MFAP1, Microfibrillar-associated protein 1, Bos taurus

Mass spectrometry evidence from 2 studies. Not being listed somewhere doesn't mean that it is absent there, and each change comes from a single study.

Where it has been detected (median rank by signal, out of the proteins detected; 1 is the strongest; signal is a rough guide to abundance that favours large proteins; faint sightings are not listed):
• myoblasts  rank 2500 of 4800 (1 study)
• testis  rank 2800 of 4400 (1 study)

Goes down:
• conventional differentiation medium vs undifferentiated myoblasts in myoblast medium, in primary bovine myoblast lines derived from skeletal muscle and expanded in culture: 1.5x (n=2)